# Kdm5c, Lysine-specific demethylase 5C in Mus musculus

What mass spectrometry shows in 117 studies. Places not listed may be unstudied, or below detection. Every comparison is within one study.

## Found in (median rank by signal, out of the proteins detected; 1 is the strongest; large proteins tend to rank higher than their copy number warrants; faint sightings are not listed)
Hepa 1-6 cells [rank 900 of 7800 (1 study)]
B cells [rank 1200 of 7500 (1 study)]
embryo head [rank 1400 of 7400 (1 study)]
tendon [rank 870 of 2300 (1 study)]
ML-1 cells [rank 1800 of 7000 (1 study)]
fetal liver HSPCs [rank 1300 of 3800 (1 study)]
activated CD4+ T cells [rank 1600 of 4600 (2 studies, 1400 to 1700)]
KP-1 cells [rank 1400 of 3600 (1 study)]
cortical GFP-negative cells [rank 1600 of 4700 (1 study)]
KPK cells [rank 1500 of 3700 (1 study)]
Th17 cells [rank 1900 of 6000 (1 study)]
lymph node T cells [rank 2300 of 7000 (1 study)]
Th2 cells [rank 2400 of 7200 (2 studies, 1500 to 3300)]
somites [rank 2600 of 7500 (1 study)]
posterior presomitic mesoderm [rank 2600 of 7400 (1 study)]
anterior presomitic mesoderm [rank 2700 of 7500 (1 study)]
head [rank 2400 of 5800 (1 study)]
embryo [rank 2500 of 5700 (1 study)]
cytotoxic T cells [rank 2800 of 6600 (5 studies, 2700 to 3700)]
activated splenocytes [rank 2500 of 5000 (1 study)]
retinal progenitor cells [rank 2400 of 4700 (1 study)]
blood progenitor cells [rank 3300 of 8300 (1 study)]
neocortex [rank 2600 of 5100 (1 study)]
embryonic stem cells [rank 2700 of 5500 (16 studies, middle half 2500 to 3200)]
CD8+ T cells [rank 3100 of 6800 (5 studies, 2200 to 4200)]
colon epithelial cells [rank 3300 of 7300 (2 studies, 2700 to 4000)]
Ba/F3 cells [rank 3000 of 5700 (1 study)]
retina [rank 3200 of 6500 (2 studies, 3000 to 3400)]
heart [rank 2900 of 5500 (1 study)]
microglia [rank 3400 of 7400 (1 study)]
colon epithelium (Mus musculus with Citrobacter rodentium) [rank 3200 of 6300 (1 study)]
immortalized bone marrow-derived macrophages [rank 2600 of 4400 (1 study)]
T cells [rank 3500 of 7400 (1 study)]
embryonic fibroblasts [rank 3300 of 6700 (11 studies, middle half 2400 to 4300)]
tenocytes [rank 3300 of 6200 (1 study)]
spinal cord stem cell cultures [rank 2900 of 4900 (1 study)]
podocytes [rank 3700 of 7400 (1 study)]
spinal cord macrophages [rank 3900 of 8400 (1 study)]
γδT17 cells [rank 3500 of 6100 (1 study)]
gastruloids [rank 3200 of 5000 (1 study)]
nucleus pulposus [rank 2900 of 4300 (1 study)]
E0771 cells [rank 3500 of 6000 (1 study)]
pluripotent stem cells [rank 3900 of 7000 (1 study)]
activated B cells [rank 4200 of 7800 (2 studies, 4100 to 4300)]
fibroblasts [rank 4300 of 7900 (1 study)]
liver [rank 4500 of 8400 (2 studies, 3000 to 5900)]
cortical neurons (Mus musculus with West Nile virus) [rank 3400 of 4800 (1 study)]
CGR8 cells [rank 3800 of 6000 (1 study)]
cortical neurons [rank 4100 of 6900 (3 studies, 2700 to 4200)]
NSC-34 cells [rank 3900 of 6300 (1 study)]
CD4+ T cells [rank 4400 of 7200 (4 studies, 3900 to 5100)]
hematopoietic progenitor cells [rank 4200 of 6600 (1 study)]
testis [rank 4900 of 8900 (2 studies, 4400 to 5400)]
ovary [rank 4400 of 6900 (2 studies, 3600 to 5300)]
mini-oocytes [rank 4200 of 6000 (1 study)]
C2C12 cells [rank 4600 of 7200 (1 study)]
kidney [rank 5300 of 8700 (2 studies, 4500 to 6100)]
bone marrow-derived macrophages [rank 5200 of 8000 (2 studies, 5000 to 5300)]
primary neurons [rank 5700 of 9200 (1 study)]
striatum [rank 5600 of 8800 (1 study)]
stomach [rank 5300 of 7700 (1 study)]
IMG microglial cells [rank 5800 of 8300 (1 study)]
brain [rank 6300 of 9400 (3 studies, 5300 to 6500)]

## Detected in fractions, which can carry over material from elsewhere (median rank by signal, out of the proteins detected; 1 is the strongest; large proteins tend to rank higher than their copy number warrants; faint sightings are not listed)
early differentiated embryonic stem cells, chromatin [rank 1100 of 4200 (1 study)]
embryonic stem cells, chromatin [rank 1400 of 5700 (2 studies, 960 to 1800)]
bone marrow, cytoplasm [rank 1800 of 8000 (1 study)]

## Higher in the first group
primary B cells from mouse lymph nodes, activated in culture | LPS + IL-4 stimulation vs naive | 4.2x (n=3)
primary B cells from mouse lymph nodes | activated vs naive | 11x (n=3)
CD19+ B cells sorted from lymph nodes of adult C57BL/6 mice | LPS and IL-4 (24 h) vs naive | 2.3x (n=3)
splenic CD23+ B cells from mice, purified and stimulated in vitro | TLR9 ligand added vs none, in wild-type B cells stimulated with anti-IgM and anti-CD40 | 1.6x (n=4)
splenic CD23+ B cells from mice, purified and stimulated in vitro | TLR9 ligand added vs none, in Rock1 knockout B cells stimulated with anti-IgM and anti-CD40 | 1.6x (n=4)
B cells purified from lymph nodes of adult C57BL/6 mice | anti-CD40 + IL-4 (40 h) vs naive | 4.5x (n=3)
B cells purified from lymph nodes of adult C57BL/6 mice | anti-IgM (40 h) vs naive | 3.8x (n=3)
B cells purified from lymph nodes of adult C57BL/6 mice | anti-IgM + anti-CD40 (40 h) vs naive | 6.2x (n=3)
B cells purified from lymph nodes of adult C57BL/6 mice | anti-IgM + anti-CD40 + IL-4 (40 h) vs naive | 7.5x (n=3)
B cells purified from lymph nodes of adult C57BL/6 mice | anti-IgM + IL-4 (40 h) vs naive | 6.8x (n=3)
CD8+ T cells from wild-type mice | CD3/CD28 stimulation for 48 h vs not stimulated, Foxk1 knockout | 2.2x (n=4)
mouse E14Tg2a embryonic stem cells | 2iL to serum/LIF for 1 day vs 2iL | 1.5x (n=3)
immortalized mouse macrophages with CRISPR MARCKS knockout | LPS (24 h) vs untreated, in MARCKS knockout cells | quantified only in KO LPS 24 h (n=3)
MutuDC dendritic cell line from mouse | CpG vs mock | 10x (n=3)

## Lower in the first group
in vitro activated cytotoxic T lymphocytes from mouse, maintained in IL-2 | Usp30 knockout vs wild type, IL-2 maintained | 3.1x (n=4)
in vitro activated cytotoxic T lymphocytes from mouse, maintained in IL-2 | Usp30 knockout vs wild type, both restimulated with anti-CD3 for 4.5 h plus cycloheximide | 3.5x (n=4)
mouse embryonic fibroblasts with wild-type eIF2α (S/S) | 200 nM halofuginone (5 h) vs untreated, in eIF2α S/S cells | 1.3x (n=2)
female 1.8 XX mouse embryonic stem cells | XO vs XX wild type | 1.6x (n=6)
mouse EPP2 pancreatic cancer cells with doxycycline-induced Cas9 | Elp3 knockout vs control, both DMSO | 1.7x (n=5)
mouse EPP2 pancreatic cancer cells with doxycycline-induced Cas9 | Ctu1 knockout vs control, both with 50 nM rapamycin | 1.7x (n=5)
mouse EPP2 pancreatic cancer cells with doxycycline-induced Cas9 | Elp3 knockout vs control, both with 50 nM rapamycin | 1.8x (n=5)
medium conditioned for 24 h by gonadal white adipose tissue adipocytes from high-fat-diet-fed mice | medium from Atg7 knockout adipocytes vs medium from wild type adipocytes, both on high-fat diet | 1.5x (n=4)
mouse Hepa1-6 hepatoma cells | 6-AN/Cys@ZIF-8 (24 h) vs untreated | 1.7x (n=4)
immortalized bone-marrow-derived macrophages from mice | transfected Kdo2-lipid A (1 ng/mL, 24 h) vs untreated | 2.7x (n=3)
immortalized bone-marrow-derived macrophages from mice | Pam3CSK4 priming then transfected Kdo2-lipid A vs untreated | 6.1x (n=3)
immortalized bone-marrow-derived macrophages from mice | Pam3CSK4 priming then transfected lipid IVa vs untreated | 2.1x (n=3)
Slc33a1 knockout KPK mouse lung cancer cells | Slc33a1 knockout with empty vector vs Slc33a1 cDNA add-back | 1.5x (n=3)
mouse embryonic fibroblast (MEF) cells | osmotic stress (sucrose 450 mosm/L, 24 h) vs control medium, both mock transfected | quantified only in mock control (n=5)
sorted male germ cells from mouse testis | zygotene vs leptotene spermatocytes | quantified only in Leptotene (n=3)
murine T cells | IRE1 knockout vs wild type | 1.9x (n=3)

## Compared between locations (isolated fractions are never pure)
Mus musculus | GFP-positive interneurons vs GFP-negative cells, both sham | 2.3x lower (n=6)
mouse neural stem cells | nucleus vs cytosol | 1.7x lower (n=4)

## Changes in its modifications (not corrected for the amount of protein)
S1353 phosphorylation (P41230): mouse Ba/F3 pro-B cells expressing JAK2 | ruxolitinib and EPO vs EPO alone, wild-type JAK2 | 2.2x higher (n=4)
S1353 phosphorylation (P41230): mouse Ba/F3 cells expressing FLT3-ITD with the insertion in the juxtamembrane domain | quizartinib (24 h) vs untreated | 2.5x lower (n=4)
S301 phosphorylation (P41230): quiescent primary lung fibroblasts from mice, grown to confluence in culture | 450 mOsm/l medium vs 350 mOsm/l control, both at 37 °C | 1.4x lower (n=2)
S317 phosphorylation (P41230): 3T3-L1 adipocytes differentiated in culture from fibroblasts | insulin stimulation vs no insulin, both untreated | 2.2x higher (n=4)
S317 phosphorylation (P41230): mouse 3T3-L1 adipocytes differentiated in culture | insulin (100 nM, 10 min) vs no insulin, in control cells | 3x higher (n=6)
S317 phosphorylation (P41230): mouse 3T3-L1 adipocytes differentiated in culture | insulin (100 nM, 10 min) vs no insulin, in dexamethasone-treated cells | 3x higher (n=4)
S317 phosphorylation (P41230): mouse 3T3-L1 adipocytes differentiated in culture | insulin (100 nM, 10 min) vs no insulin, in MPQ-treated cells | 4.2x higher (n=4)
S317 phosphorylation (P41230): mouse 3T3-L1 adipocytes differentiated in culture | insulin (100 nM, 10 min) vs no insulin, in antimycin A-treated cells | 2.1x higher (n=4)
S317 phosphorylation (P41230): mouse 3T3-L1 adipocytes differentiated in culture | chronic insulin vs untreated, both insulin-stimulated | 2.7x lower (n=4)
S893 phosphorylation (P41230): mouse 3T3-L1 adipocytes differentiated in culture | insulin (100 nM, 10 min) vs no insulin, in control cells | 4.5x lower (n=6)
S896 phosphorylation (P41230): mouse 3T3-L1 adipocytes differentiated in culture | insulin (100 nM, 10 min) vs no insulin, in control cells | 4.6x lower (n=6)
S896 phosphorylation (P41230): mouse 3T3-L1 adipocytes differentiated in culture | insulin (100 nM, 10 min) vs no insulin, in antimycin A-treated cells | 4.7x lower (n=4)
S897 phosphorylation (P41230): quiescent primary lung fibroblasts from mice, grown to confluence in culture | 450 mOsm/l medium vs 350 mOsm/l control, both at 37 °C | 1.7x lower (n=2)